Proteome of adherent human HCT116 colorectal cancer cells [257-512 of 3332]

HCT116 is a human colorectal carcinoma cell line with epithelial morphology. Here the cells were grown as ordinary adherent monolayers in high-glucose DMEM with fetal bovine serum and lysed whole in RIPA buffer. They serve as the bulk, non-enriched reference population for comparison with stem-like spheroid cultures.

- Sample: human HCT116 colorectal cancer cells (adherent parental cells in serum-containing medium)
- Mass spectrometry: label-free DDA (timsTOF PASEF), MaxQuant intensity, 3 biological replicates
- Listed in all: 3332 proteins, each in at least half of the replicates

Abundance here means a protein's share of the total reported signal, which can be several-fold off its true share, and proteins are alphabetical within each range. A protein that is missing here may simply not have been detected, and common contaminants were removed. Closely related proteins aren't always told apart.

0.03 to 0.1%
Gene name	Protein id	Protein name
ABCE1	P61221	ATP-binding cassette sub-family E member 1
ACADVL	P49748	Very long-chain specific acyl-CoA dehydrogenase, mitochondrial
ACAT1	P24752	Acetyl-CoA acetyltransferase, mitochondrial
ACOT7	O00154	Cytosolic acyl coenzyme A thioester hydrolase
ACSL3	O95573	Fatty acid CoA ligase Acsl3
ACSL5	Q9ULC5	Long-chain-fatty-acid--CoA ligase 5
ACTR3	P61158	Actin-related protein 3
ADAR	P55265	Double-stranded RNA-specific adenosine deaminase
ADH5	P11766	Alcohol dehydrogenase class-3
ADIRF	Q15847	Adipogenesis regulatory factor
AHSA1	O95433	Activator of 90 kDa heat shock protein ATPase homolog 1
AKR1A1	P14550	Aldo-keto reductase family 1 member A1
ALDH18A1	P54886	Delta-1-pyrroline-5-carboxylate synthase
ALDH1A3	P47895	Retinaldehyde dehydrogenase 3
ALDH7A1	P49419	Alpha-aminoadipic semialdehyde dehydrogenase
ALDOC	P09972	Fructose-bisphosphate aldolase C
ANXA5	P08758	Annexin A5
ANXA6	P08133	Annexin A6
APEX1	P27695	DNA repair nuclease/redox regulator APEX1
ARF1/ARF3	P84077	ADP-ribosylation factor 1
ASNS	P08243	Asparagine synthetase [glutamine-hydrolyzing]
ASPH	Q12797	Aspartyl/asparaginyl beta-hydroxylase
ATP2A2	P16615	Sarcoplasmic/endoplasmic reticulum calcium ATPase 2
ATP5PD	O75947	ATP synthase peripheral stalk subunit d, mitochondrial
ATP5PO	P48047	ATP synthase peripheral stalk subunit OSCP, mitochondrial
BCLAF1	Q9NYF8	Bcl-2-associated transcription factor 1
BOP1	Q14137	Ribosome biogenesis protein BOP1
BSG	P35613	Basigin
BTF3	P20290	Transcription factor BTF3
BTF3L4	Q96K17	Transcription factor BTF3 homolog 4
CALU	O43852	Calumenin
CAMK2D	Q13557	Calcium/calmodulin-dependent protein kinase type II subunit delta
CAND1	Q86VP6	Cullin-associated NEDD8-dissociated protein 1
CAP1	Q01518	Adenylyl cyclase-associated protein 1
CAPG	P40121	Macrophage-capping protein
CAPN2	P17655	Calpain-2 catalytic subunit
CAPRIN1	Q14444	Caprin-1
CARM1	Q86X55	Histone-arginine methyltransferase CARM1
CDC37	Q16543	Hsp90 co-chaperone Cdc37
CHD4	Q14839	Chromodomain-helicase-DNA-binding protein 4
CHORDC1	Q9UHD1	Cysteine and histidine-rich domain-containing protein 1
COMT	P21964	Catechol O-methyltransferase
COPA	P53621	Coatomer subunit alpha
COPB1	P53618	Coatomer subunit beta
COPE	O14579	Coatomer subunit epsilon
COPG1	Q9Y678	Coatomer subunit gamma-1
CPNE3	O75131	Copine-3
CSE1L	P55060	Exportin-2
CSTB	P04080	Cystatin-B
CTNNB1	P35222	Catenin beta-1
CTNND1	O60716	Catenin delta-1
DARS1	P14868	Aspartate--tRNA ligase, cytoplasmic
DCTPP1	Q9H773	dCTP pyrophosphatase 1
DDB1	Q16531	DNA damage-binding protein 1
DDX24	Q9GZR7	ATP-dependent RNA helicase DDX24
DDX3X/DDX3Y	O00571	ATP-dependent RNA helicase DDX3X
DDX46	Q7L014	Probable ATP-dependent RNA helicase DDX46
DDX6	P26196	Probable ATP-dependent RNA helicase DDX6
DHX15	O43143	ATP-dependent RNA helicase DHX15
DNAJB1	P25685	DnaJ homolog subfamily B member 1
DNM2	P50570	Dynamin-2
DUT	P33316	Deoxyuridine 5'-triphosphate nucleotidohydrolase, mitochondrial
EIF2S2	P20042	Eukaryotic translation initiation factor 2 subunit 2
EIF3C/EIF3CL	Q99613	Eukaryotic translation initiation factor 3 subunit C
EIF3G	O75821	Eukaryotic translation initiation factor 3 subunit G
EIF3I	Q13347	Eukaryotic translation initiation factor 3 subunit I
EIF3K	Q9UBQ5	Eukaryotic translation initiation factor 3 subunit K
EIF3L	Q9Y262	Eukaryotic translation initiation factor 3 subunit L
EIF3M	Q7L2H7	Eukaryotic translation initiation factor 3 subunit M
EIF4E	P06730	Eukaryotic translation initiation factor 4E
EIF6	P56537	Eukaryotic translation initiation factor 6
ERH	P84090	Enhancer of rudimentary homolog
ERO1A	Q96HE7	ERO1-like protein alpha
ETF1	P62495	Eukaryotic peptide chain release factor subunit 1
ETFA	P13804	Electron transfer flavoprotein subunit alpha, mitochondrial
FUBP3	Q96I24	Far upstream element-binding protein 3
FUS	P35637	RNA-binding protein FUS
FXR1	P51114	RNA-binding protein FXR1
G6PD	P11413	Glucose-6-phosphate 1-dehydrogenase
GARS1	P41250	Glycine--tRNA ligase
GDI2	P50395	Rab GDP dissociation inhibitor beta
GEMIN5	Q8TEQ6	Gem-associated protein 5
GLG1	Q92896	Golgi apparatus protein 1
GNB2	P62879	Guanine nucleotide-binding protein G(I)/G(S)/G(T) subunit beta-2
GOT1	P17174	Aspartate aminotransferase, cytoplasmic
GPD2	P43304	Glycerol-3-phosphate dehydrogenase, mitochondrial
GRPEL1	Q9HAV7	GrpE protein homolog 1, mitochondrial
H1-2	P16403	Histone H1.2
H2AZ2/H2AZ1	Q71UI9	Histone H2A.V
H2BC14/H2BC15/H2BC9/…	Q99879	Histone H2B type 1-M
H3C1/H3-4/H3-5	P68431	Histone H3.1
HDLBP	Q00341	Vigilin
HMGB2	P26583	High mobility group protein B2
HNRNPA0	Q13151	Heterogeneous nuclear ribonucleoprotein A0
HNRNPD	Q14103	Heterogeneous nuclear ribonucleoprotein D0
HNRNPR	O43390	Heterogeneous nuclear ribonucleoprotein R
HSPE1	P61604	10 kDa heat shock protein, mitochondrial
IGF2BP2	Q9Y6M1	Insulin-like growth factor 2 mRNA-binding protein 2
ITGB1	P05556	Integrin beta-1
KARS1	Q15046	Lysine--tRNA ligase
KHDRBS1	Q07666	KH domain-containing, RNA-binding, signal transduction-associated protein 1
KIF5B	P33176	Kinesin-1 heavy chain
LARS1	Q9P2J5	Leucine--tRNA ligase, cytoplasmic
LONP1	P36776	Lon protease homolog, mitochondrial
LRRC47	Q8N1G4	Leucine-rich repeat-containing protein 47
LRRC59	Q96AG4	Leucine-rich repeat-containing protein 59
LSM2	Q9Y333	U6 snRNA-associated Sm-like protein LSm2
LUC7L2	Q9Y383	Putative RNA-binding protein Luc7-like 2
MAP4	P27816	Microtubule-associated protein 4
MAPRE1	Q15691	Microtubule-associated protein RP/EB family member 1
MAT2A	P31153	S-adenosylmethionine synthase isoform type-2
MCM2	P49736	DNA replication licensing factor MCM2
MCM4	P33991	DNA replication licensing factor MCM4
MCM5	P33992	DNA replication licensing factor MCM5
MCM6	Q14566	DNA replication licensing factor MCM6
MCM7	P33993	DNA replication licensing factor MCM7
MKI67	P46013	Proliferation marker protein Ki-67
MSN	P26038	Moesin
MYBBP1A	Q9BQG0	Myb-binding protein 1A
MYH10	P35580	Myosin-10
MYL12A/MYL12B	P19105	Myosin regulatory light chain 12A
MYO1C	O00159	Unconventional myosin-Ic
MYO6	Q9UM54	Unconventional myosin-VI
MYOF	Q9NZM1	Myoferlin
NAMPT	P43490	Nicotinamide phosphoribosyltransferase
NAP1L4	Q99733	Nucleosome assembly protein 1-like 4
NASP	P49321	Nuclear autoantigenic sperm protein
NAT10	Q9H0A0	RNA cytidine acetyltransferase
NCBP1	Q09161	Nuclear cap-binding protein subunit 1
NPM3	O75607	Nucleoplasmin-3
NQO1	P15559	NAD(P)H dehydrogenase [quinone] 1
NSUN2	Q08J23	RNA cytosine C(5)-methyltransferase NSUN2
NUDC	Q9Y266	Nuclear migration protein nudC
NUDT5	Q9UKK9	ADP-sugar pyrophosphatase
NUMA1	Q14980	Nuclear mitotic apparatus protein 1
PCBP1	Q15365	Poly(rC)-binding protein 1
PDCD5	O14737	Programmed cell death protein 5
PDCD6IP	Q8WUM4	Programmed cell death 6-interacting protein
PDIA6	Q15084	Protein disulfide-isomerase A6
PGD	P52209	6-phosphogluconate dehydrogenase, decarboxylating
PHB1	P35232	Prohibitin 1
PPA1	Q15181	Inorganic pyrophosphatase
PPIB	P23284	Peptidyl-prolyl cis-trans isomerase B
PPID	Q08752	Peptidyl-prolyl cis-trans isomerase D
PPM1G	O15355	Protein phosphatase 1G
PPP1CA	P62136	Serine/threonine-protein phosphatase PP1-alpha catalytic subunit
PPP2CA	P67775	Serine/threonine-protein phosphatase 2A catalytic subunit alpha isoform
PPP2R1A	P30153	Serine/threonine-protein phosphatase 2A 65 kDa regulatory subunit A alpha isoform
PREP	P48147	Prolyl endopeptidase
PRKCSH	P14314	Glucosidase 2 subunit beta
PRPS1	P60891	Ribose-phosphate pyrophosphokinase 1
PSAT1	Q9Y617	Phosphoserine aminotransferase
PSMA1	P25786	Proteasome subunit alpha type-1
PSMA4	P25789	Proteasome subunit alpha type-4
PSMA5	P28066	Proteasome subunit alpha type-5
PSMA6	P60900	Proteasome subunit alpha type-6
PSMA7	O14818	Proteasome subunit alpha type-7
PSMB3	P49720	Proteasome subunit beta type-3
PSMB5	P28074	Proteasome subunit beta type-5
PSMC2	P35998	26S proteasome regulatory subunit 7
PSMC4	P43686	26S proteasome regulatory subunit 6B
PSMD11	O00231	26S proteasome non-ATPase regulatory subunit 11
PSME1	Q06323	Proteasome activator complex subunit 1
PUF60	Q9UHX1	Poly(U)-binding-splicing factor PUF60
PYCR1	P32322	Pyrroline-5-carboxylate reductase 1, mitochondrial
PYGB	P11216	Glycogen phosphorylase, brain form
PYGL	P06737	Glycogen phosphorylase, liver form
RAB11B/RAB11A	Q15907	Ras-related protein Rab-11B
RAB1A	P62820	Ras-related protein Rab-1A
RANBP2	P49792	E3 SUMO-protein ligase RanBP2
RARS1	P54136	Arginine--tRNA ligase, cytoplasmic
RBBP4	Q09028	Histone-binding protein RBBP4
RBM8A	Q9Y5S9	RNA-binding protein 8A
RCC1	P18754	Regulator of chromosome condensation
RCN2	Q14257	Reticulocalbin-2
RHOA	P61586	Transforming protein RhoA
RNH1	P13489	Ribonuclease inhibitor
RNPEP	Q9H4A4	Aminopeptidase B
RPA1	P27694	Replication protein A 70 kDa DNA-binding subunit
RPL10	P27635	Large ribosomal subunit protein uL16
RPL11	P62913	Large ribosomal subunit protein uL5
RPL21	P46778	Large ribosomal subunit protein eL21
RPL23A	P62750	Large ribosomal subunit protein uL23
RPL27	P61353	Large ribosomal subunit protein eL27
RPL28	P46779	Large ribosomal subunit protein eL28
RPL30	P62888	Large ribosomal subunit protein eL30
RPL32	P62910	Large ribosomal subunit protein eL32
RPL37A	P61513	Large ribosomal subunit protein eL43
RPL8	P62917	Large ribosomal subunit protein uL2
RPLP1	P05386	Large ribosomal subunit protein P1
RPN2	P04844	Dolichyl-diphosphooligosaccharide--protein glycosyltransferase subunit 2
RPS14	P62263	Small ribosomal subunit protein uS11
RPS16	P62249	Small ribosomal subunit protein uS9
RPS17	P08708	Small ribosomal subunit protein eS17
RPS18	P62269	Small ribosomal subunit protein uS13
RPS19	P39019	Small ribosomal subunit protein eS19
RPS20	P60866	Small ribosomal subunit protein uS10
RPS24	P62847	Small ribosomal subunit protein eS24
RPS26/RPS26P11	P62854	Small ribosomal subunit protein eS26
RPS28	P62857	Small ribosomal subunit protein eS28
RPS9	P46781	Small ribosomal subunit protein uS4
RRBP1	Q9P2E9	Ribosome-binding protein 1
RTN4	Q9NQC3	Reticulon-4
S100A10	P60903	Protein S100-A10
SARS1	P49591	Serine--tRNA ligase, cytoplasmic
SEC13	P55735	Protein SEC13 homolog
SEPTIN11	Q9NVA2	Septin-11
SEPTIN2	Q15019	Septin-2
SEPTIN9	Q9UHD8	Septin-9
SERPINH1	P50454	Serpin H1
SF3A1	Q15459	Splicing factor 3A subunit 1
SF3A3	Q12874	Splicing factor 3A subunit 3
SF3B3	Q15393	Splicing factor 3B subunit 3
SFXN1	Q9H9B4	Sideroflexin-1
SKP1	P63208	S-phase kinase-associated protein 1
SLC2A1	P11166	Solute carrier family 2, facilitated glucose transporter member 1
SND1	Q7KZF4	Staphylococcal nuclease domain-containing protein 1
SNRPD1	P62314	Small nuclear ribonucleoprotein Sm D1
SRP72	O76094	Signal recognition particle subunit SRP72
SRRM2	Q9UQ35	Serine/arginine repetitive matrix protein 2
SRSF2	Q01130	Serine/arginine-rich splicing factor 2
SRSF3	P84103	Serine/arginine-rich splicing factor 3
SRSF7	Q16629	Serine/arginine-rich splicing factor 7
STMN1	P16949	Stathmin
STOML2	Q9UJZ1	Stomatin-like protein 2, mitochondrial
STRAP	Q9Y3F4	Serine-threonine kinase receptor-associated protein
SUGT1	Q9Y2Z0	Protein SGT1 homolog
TALDO1	P37837	Transaldolase
TES	Q9UGI8	Testin
TFRC	P02786	Transferrin receptor protein 1
TMED10	P49755	Transmembrane emp24 domain-containing protein 10
TNPO1	Q92973	Transportin-1
TOMM40	O96008	Mitochondrial import receptor subunit TOM40 homolog
TOMM70	O94826	Mitochondrial import receptor subunit TOM70
TOP1	P11387	DNA topoisomerase 1
TPD52	P55327	Tumor protein D52
TPT1	P13693	Translationally-controlled tumor protein
TRIM25	Q14258	E3 ubiquitin/ISG15 ligase TRIM25
TTLL12	Q14166	Tubulin--tyrosine ligase-like protein 12
TUBA1C	Q9BQE3	Tubulin alpha-1C chain
TUBB2B/TUBB2A	Q9BVA1	Tubulin beta-2B chain
U2AF1	Q01081	Splicing factor U2AF 35 kDa subunit
U2AF2	P26368	Splicing factor U2AF 65 kDa subunit
UBE2K	P61086	Ubiquitin-conjugating enzyme E2 K
UBE2L3/UBE2L5	P68036	Ubiquitin-conjugating enzyme E2 L3
UPF1	Q92900	Regulator of nonsense transcripts 1
UQCRC2	P22695	Cytochrome b-c1 complex subunit 2, mitochondrial
USP7	Q93009	Ubiquitin carboxyl-terminal hydrolase 7
VCL	P18206	Vinculin
WARS1	P23381	Tryptophan--tRNA ligase, cytoplasmic
WDR3	Q9UNX4	WD repeat-containing protein 3
XPO1	O14980	Exportin-1
YWHAB	P31946	14-3-3 protein beta/alpha
YWHAG	P61981	14-3-3 protein gamma
YWHAH	Q04917	14-3-3 protein eta
YWHAQ	P27348	14-3-3 protein theta